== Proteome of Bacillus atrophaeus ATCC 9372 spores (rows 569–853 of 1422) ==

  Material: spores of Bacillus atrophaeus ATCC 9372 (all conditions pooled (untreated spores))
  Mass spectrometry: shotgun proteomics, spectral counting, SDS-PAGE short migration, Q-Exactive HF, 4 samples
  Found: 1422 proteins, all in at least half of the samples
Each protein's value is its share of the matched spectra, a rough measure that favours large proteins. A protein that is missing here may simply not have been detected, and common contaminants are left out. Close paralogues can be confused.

gene	protein name	abundance (%)
BATR1942_19385	Iron-sulfur cluster carrier protein	0.041
BATR1942_10330	2-oxoisovalerate dehydrogenase subunit alpha	0.041
BATR1942_00315	Beta-lactamase	0.041
BATR1942_13885	Ferredoxin--NADP reductase	0.041
BATR1942_13320	Flotillin-like protein	0.041
BATR1942_17535	DUF3298/DUF4163 domain-containing protein	0.04
BATR1942_08570	Acetyltransferase	0.04
panC	Pantothenate synthetase	0.04
BATR1942_14975	Alkanal monooxygenase	0.04
atpH	ATP synthase subunit delta	0.04
rplO	Large ribosomal subunit protein uL15	0.04
rpmA	Large ribosomal subunit protein bL27	0.04
BATR1942_18365	Spore coat protein F	0.04
trhO	tRNA uridine(34) hydroxylase	0.04
rocD	Ornithine aminotransferase	0.04
BATR1942_08405	Deacetylase	0.039
BATR1942_09300	YIEGIA domain-containing protein	0.039
BATR1942_05310	endopeptidase La	0.039
murB	UDP-N-acetylenolpyruvoylglucosamine reductase	0.039
BATR1942_00895	Lipid kinase	0.039
rsgA	Small ribosomal subunit biogenesis GTPase RsgA	0.039
thiG	Thiazole synthase	0.038
BATR1942_13150	YthA	0.038
frr	Ribosome-recycling factor	0.038
BATR1942_01650	Dihydrolipoamide acetyltransferase component of pyruvate dehydrogenase complex	0.038
ftsE	Cell division ATP-binding protein FtsE	0.038
BATR1942_09440	Two-component response regulator	0.038
trmFO	Methylenetetrahydrofolate--tRNA-(uracil-5-)-methyltransferase TrmFO	0.038
BATR1942_00815	Lipoprotein	0.038
BATR1942_01285	ABC protein involved in RecA-independent precise excision of transposons	0.038
ksgA	Ribosomal RNA small subunit methyltransferase A	0.038
def	Peptide deformylase	0.038
BATR1942_00945	Transport permease protein	0.038
BATR1942_06515	N-acetylmuramoyl-L-alanine amidase	0.038
BATR1942_01760	Zinc-type alcohol dehydrogenase-like protein	0.038
BATR1942_00360	DinB-like domain-containing protein	0.038
greA	Transcription elongation factor GreA	0.038
BATR1942_18295	Transcriptional regulatory protein WalR	0.037
murD	UDP-N-acetylmuramoylalanine--D-glutamate ligase	0.037
bioA	Adenosylmethionine-8-amino-7-oxononanoate aminotransferase	0.037
rnc	Ribonuclease 3	0.037
BATR1942_15730	UDP-N-acetylglucosamine 2-epimerase (non-hydrolyzing)	0.037
BATR1942_14445	Component of the GerA germination receptor	0.037
coaBC	Coenzyme A biosynthesis bifunctional protein CoaBC	0.037
BATR1942_20555	ABC transporter (Binding lipoprotein)	0.036
BATR1942_02675	ABM domain-containing protein	0.036
BATR1942_14455	GerA germination receptor protein	0.036
BATR1942_04100	Pit accessory protein	0.036
BATR1942_18100	SIR2-like domain-containing protein	0.036
BATR1942_12310	2,5-diketo-D-gluconic acid reductase	0.036
BATR1942_16980	Acetyltransferase	0.036
BATR1942_00630	Acetoin reductase/2,3-butanediol dehydrogenase	0.036
BATR1942_20265	Lactococcin 972 family bacteriocin	0.036
BATR1942_04800	Short chain dehydrogenase	0.036
BATR1942_07680	Integrase phage SPbeta	0.035
cpfC	Coproporphyrin III ferrochelatase	0.035
BATR1942_01345	Iron-dicitrate ABC transporter (Binding lipoprotein)	0.035
rplI	Large ribosomal subunit protein bL9	0.035
BATR1942_03200	Hydrolase	0.035
ftsY	Signal recognition particle receptor FtsY	0.035
rimM	Ribosome maturation factor RimM	0.035
BATR1942_02730	Metal-dependent hydrolase	0.035
BATR1942_09355	FAD-dependent disulfide oxidoreductase	0.035
BATR1942_13820	2,3-dihydro-2,3-dihydroxybenzoate dehydrogenase	0.035
BATR1942_20945	Manganese-containing catalase	0.035
BATR1942_20045	Dehydrogenase	0.035
yhaM	3'-5' exoribonuclease YhaM	0.035
BATR1942_02665	Amidohydrolase	0.035
BATR1942_13765	Short chain dehydrogenase	0.035
BATR1942_10290	High affinity arginine ABC transporter (ATP-binding protein)	0.035
birA	Bifunctional ligase/repressor BirA	0.035
BATR1942_02145	CspB	0.034
ligD	DNA ligase (ATP)	0.033
BATR1942_01300	YnaD	0.033
BATR1942_14520	Oxidoreductase	0.033
hfq	RNA-binding protein Hfq	0.033
BATR1942_15180	L-aspartate/L-glutamate permease	0.033
BATR1942_14675	Sulfite reductase (Flavoprotein alpha-subunit)	0.033
BATR1942_02235	Glycerol uptake operon antiterminator regulatory protein	0.033
truB	tRNA pseudouridine synthase B	0.032
rex	Redox-sensing transcriptional repressor Rex	0.032
BATR1942_10985	Sporulation protein	0.032
BATR1942_18805	Metal-dependent DNase	0.032
murQ	N-acetylmuramic acid 6-phosphate etherase	0.032
trmE	tRNA modification GTPase MnmE	0.032
BATR1942_02200	Pseudouridine synthase	0.032
BATR1942_13715	Inner spore coat protein	0.032
BATR1942_11935	Stress response protein	0.032
BATR1942_10975	Membrane associate hydrolase	0.032
BATR1942_09140	Menaquinol:cytochrome c reductase cytochrome c subunit	0.031
BATR1942_04175	Dipeptide epimerase	0.031
BATR1942_16685	DUF1541 domain-containing protein	0.031
BATR1942_10310	Diacylglycerol kinase	0.031
BATR1942_16705	Agmatinase	0.031
BATR1942_15290	Nucleotide-binding protein	0.031
BATR1942_14525	SMP-30/Gluconolactonase/LRE-like region domain-containing protein	0.031
BATR1942_04415	Alkaline phosphatase family protein	0.031
apt	Adenine phosphoribosyltransferase	0.031
BATR1942_02215	Phosphoglycolate phosphatase	0.031
BATR1942_12510	Metal-dependent hydrolase	0.031
BATR1942_17785	Hydrolase	0.031
BATR1942_10490	Biotin carboxyl carrier protein of acetyl-CoA carboxylase	0.031
sdhB	succinate dehydrogenase	0.03
BATR1942_01805	Putative NAD(P)H nitroreductase	0.03
BATR1942_01630	tRNA-dihydrouridine synthase	0.03
BATR1942_02325	NAD(P)-dependent dehydrogenase	0.03
BATR1942_00855	YerI	0.03
gcvH	Glycine cleavage system H protein	0.029
BATR1942_05710	YloU	0.029
BATR1942_13475	YjbQ family protein	0.029
BATR1942_09095	N-acetyl-alpha-D-glucosaminyl L-malate synthase BshA	0.029
BATR1942_13920	NADH dehydrogenase	0.029
BATR1942_02085	Serine protein kinase	0.029
nfo	Probable endonuclease 4	0.029
BATR1942_00835	ATP-dependent DNA helicase	0.029
thiI	Probable tRNA sulfurtransferase	0.029
fabZ	(3R)-hydroxymyristoyl-ACP dehydratase	0.028
BATR1942_18080	Uncharacterized protein	0.028
BATR1942_17000	Quinol oxidase subunit 1	0.028
minC	Probable septum site-determining protein MinC	0.028
BATR1942_05020	Potassium uptake protein	0.028
BATR1942_08365	Nitric-oxide reductase	0.028
BATR1942_00380	Glycosyltransferase	0.028
BATR1942_00975	RapK	0.028
BATR1942_13965	Phosphatidylglycerophosphatase A	0.028
BATR1942_20770	Lysophospholipase	0.028
BATR1942_20795	Oxidoreductase	0.028
BATR1942_10060	NAD-dependent malic enzyme (Conversion of malate into pyruvate)	0.028
BATR1942_04170	L,D-carboxypeptidase	0.028
BATR1942_02650	ABC transporter (ATP-binding protein)	0.028
BATR1942_05090	Arginine decarboxylase	0.028
BATR1942_04145	D-alanyl-aminopeptidase	0.028
BATR1942_15185	TetR family transcriptional regulator	0.028
pckA	Phosphoenolpyruvate carboxykinase (ATP)	0.028
secY	Protein translocase subunit SecY	0.028
BATR1942_08565	L-lysine 2,3-aminomutase	0.027
mnmG	tRNA uridine 5-carboxymethylaminomethyl modification enzyme MnmG	0.027
BATR1942_05225	Cytochrome c oxidase subunit 1	0.027
rlmN	Probable dual-specificity RNA methyltransferase RlmN	0.027
BATR1942_06290	Stage V sporulation protein S	0.027
BATR1942_12720	UPF0354 protein BATR1942_12720	0.027
BATR1942_03195	Phosphatase	0.027
BATR1942_15795	Lipoprotein component of the germination receptor B	0.027
BATR1942_19090	23S rRNA methyltransferase	0.027
BATR1942_17130	Permease IIC component	0.027
BATR1942_13355	YuaB	0.027
BATR1942_13540	General stress protein 13	0.027
BATR1942_10570	PNPLA domain-containing protein	0.027
ezrA	Septation ring formation regulator EzrA	0.027
BATR1942_12500	Signal peptide peptidase	0.027
BATR1942_05680	non-specific serine/threonine protein kinase	0.026
BATR1942_13275	Alpha-1,4 glucan phosphorylase	0.026
BATR1942_18825	Sporulation-specific protease	0.026
BATR1942_02105	Exporter	0.026
BATR1942_02270	Oxidoreductase, NAD(P)H-FMN and ferric iron reductase	0.026
BATR1942_03055	Damage-inducible protein DinB	0.026
BATR1942_14480	Modulator of liaIHGFSR (YvqIHGFEC) operon expression	0.026
BATR1942_18405	D-malate dehydrogenase (decarboxylating)	0.025
khpB	RNA-binding protein KhpB	0.025
BATR1942_02575	Na+ exporter (ABC permease)	0.025
BATR1942_17395	UDP-glucose 4-epimerase	0.025
BATR1942_14240	Excinuclease	0.025
BATR1942_20545	Monooxygenase	0.025
BATR1942_05245	YugN-like family protein	0.025
BATR1942_02375	YhdL	0.025
BATR1942_18425	YvrH	0.025
BATR1942_20930	General stress protein	0.025
proA	Gamma-glutamyl phosphate reductase	0.025
BATR1942_09990	Stage V sporulation protein AC	0.024
rbgA	Ribosome biogenesis GTPase A	0.024
lexA	LexA repressor	0.024
ilvC	Ketol-acid reductoisomerase (NADP(+))	0.024
BATR1942_18565	AAA domain-containing protein	0.024
BATR1942_01040	Component of the inner spore coat	0.024
rnz	Ribonuclease Z	0.024
BATR1942_04885	Rok	0.024
BATR1942_12750	Metal-dependent hydrolase	0.024
uvsE	UV DNA damage endonuclease	0.024
BATR1942_01305	ABC efflux transporter ATP-binding protein	0.024
BATR1942_09545	Cold shock protein	0.024
BATR1942_06500	Ribonucleoside-diphosphate reductase	0.024
BATR1942_18900	Fusion methylase and nucleotide pyrophosphohydrolase	0.023
dxs	1-deoxy-D-xylulose-5-phosphate synthase	0.023
BATR1942_19750	Alcohol dehydrogenase iron-type/glycerol dehydrogenase GldA domain-containing protein	0.023
BATR1942_12660	Acetoin degradation regulation pathway protein	0.023
BATR1942_20080	Stress adaptation protein	0.022
BATR1942_01820	Nucleotide binding protein	0.022
BATR1942_08505	YodJ	0.022
BATR1942_03600	YcjH	0.022
BATR1942_18105	PLD phosphodiesterase domain-containing protein	0.022
mtnN	5'-methylthioadenosine/S-adenosylhomocysteine nucleosidase	0.022
BATR1942_21095	Anti-sigma factor antagonist	0.022
BATR1942_12420	Oligoribonuclease (NanoRNAse), 3',5'-bisphosphate nucleotidase	0.022
BATR1942_17225	Protein DltD	0.022
BATR1942_01900	Small, acid-soluble spore protein gamma-type	0.022
BATR1942_03695	YkzH	0.022
arcB	Ornithine carbamoyltransferase, catabolic	0.022
BATR1942_12015	non-reducing end alpha-L-arabinofuranosidase	0.022
BATR1942_18755	YaaQ	0.022
BATR1942_13970	Acid sugar phosphatase	0.022
BATR1942_19025	Transcriptional regulator CtsR	0.022
rpsF	Small ribosomal subunit protein bS6	0.022
BATR1942_11145	RNA-binding protein	0.022
BATR1942_03500	Hydroxymethylpyrimidine/phosphomethylpyrimidine kinase	0.021
gmk	Guanylate kinase	0.021
BATR1942_13095	YtkD	0.021
BATR1942_01355	Heat stress induced protein	0.021
tagU	Polyisoprenyl-teichoic acid--peptidoglycan teichoic acid transferase TagU	0.021
BATR1942_17730	Formimidoylglutamase	0.021
BATR1942_10750	Membrane endopeptidase	0.021
BATR1942_10350	Phosphate butyryltransferase	0.021
BATR1942_06285	YmdB	0.021
atpE	ATP synthase subunit c	0.021
rimP	Ribosome maturation factor RimP	0.021
BATR1942_13330	DinB-like domain-containing protein	0.02
rplL	Large ribosomal subunit protein bL12	0.02
hisC	Histidinol-phosphate aminotransferase	0.02
BATR1942_15130	C1q domain-containing protein	0.02
BATR1942_02755	Membrane metalloprotease	0.02
rbfA	Ribosome-binding factor A	0.02
BATR1942_04180	Cell wall endopeptidase	0.02
purK	N5-carboxyaminoimidazole ribonucleotide synthase	0.02
pyrR	Bifunctional protein PyrR	0.02
metAA	Homoserine O-acetyltransferase	0.02
BATR1942_21075	Component of the piezosome (Stressosome) positive regulation of sigma(B) activity in response to salt and heat stress	0.02
nnrD	ADP-dependent (S)-NAD(P)H-hydrate dehydratase	0.02
BATR1942_10820	Efflux transporter	0.02
BATR1942_09960	DUF1002 domain-containing protein	0.02
BATR1942_01595	Exported N-acetylmuramic acid deacetylase	0.02
BATR1942_03355	ABC transmembrane type-1 domain-containing protein	0.02
adk	Adenylate kinase	0.02
BATR1942_14710	Copper-exporting P-type ATPase	0.02
grpE	Protein GrpE	0.02
BATR1942_02320	Citrate synthase	0.019
BATR1942_20645	ABM domain-containing protein	0.019
BATR1942_10500	Stage III sporulation protein AG	0.019
rpmB	Large ribosomal subunit protein bL28	0.019
rpe	Ribulose-phosphate 3-epimerase	0.019
BATR1942_02655	ABC transporter membrane protein	0.019
BATR1942_01865	CsbB	0.019
BATR1942_09445	Cytochrome c synthesis protein	0.019
rpmI	Large ribosomal subunit protein bL35	0.019
purU	Formyltetrahydrofolate deformylase	0.019
BATR1942_05675	Phosphorylated protein phosphatase	0.019
BATR1942_19140	Ribosomal RNA methyltransferase	0.018
BATR1942_01165	Lyase/dioxygenase	0.018
BATR1942_03120	Enolase superfamily enzyme	0.018
BATR1942_15815	Hydrolase	0.018
BATR1942_13925	PadC	0.018
BATR1942_07685	DGQHR domain-containing protein	0.018
BATR1942_17505	3-hydroxybutyrate dehydrogenase	0.018
BATR1942_12340	Two-component response regulator	0.018
rpsT	Small ribosomal subunit protein bS20	0.018
BATR1942_20295	Ferredoxin--NADP reductase	0.018
rpmJ	Large ribosomal subunit protein bL36	0.018
BATR1942_14355	Spore coat protein	0.018
BATR1942_04860	N-acetyldiaminopimelate deacetylase	0.018
rpmC	Large ribosomal subunit protein uL29	0.018
BATR1942_04835	LysR family transcriptional regulator	0.017
infA	Translation initiation factor IF-1	0.017
BATR1942_02725	GltT	0.017
BATR1942_18845	Pur operon repressor	0.017
BATR1942_10740	Glucokinase	0.017
BATR1942_08780	YphP	0.017
BATR1942_02790	Phosphatase	0.017
udk	Uridine kinase	0.017
pcrB	Heptaprenylglyceryl phosphate synthase	0.017
BATR1942_08835	RNase H type-1 domain-containing protein	0.017
BATR1942_04320	Component of the piezosome (Stressosome)	0.017
BATR1942_05725	L-serine dehydratase	0.017
BATR1942_07295	Glutathione hydrolase proenzyme	0.017
BATR1942_16545	Acyl-CoA dehydrogenase	0.017
dacB	Diadenylate cyclase	0.017
BATR1942_14280	Carboxymuconolactone decarboxylase-like domain-containing protein	0.017
BATR1942_09240	Heptaprenyl diphosphate synthase component II	0.017
BATR1942_18925	S1 motif domain-containing protein	0.017
purM	Phosphoribosylformylglycinamidine cyclo-ligase	0.017
BATR1942_06410	Polyketide synthase of type I	0.017
BATR1942_16250	Cardiolipin synthase	0.017
BATR1942_11450	DUF3918 domain-containing protein	0.017
BATR1942_09435	histidine kinase	0.017
BATR1942_12430	Transcriptional regulator	0.017
BATR1942_10930	Negative regulator of gluconeogenesis	0.017
BATR1942_11825	Morphogenetic spore protein (Stage VI sporulation)	0.017
BATR1942_20990	Acyl-CoA dehydrogenase	0.017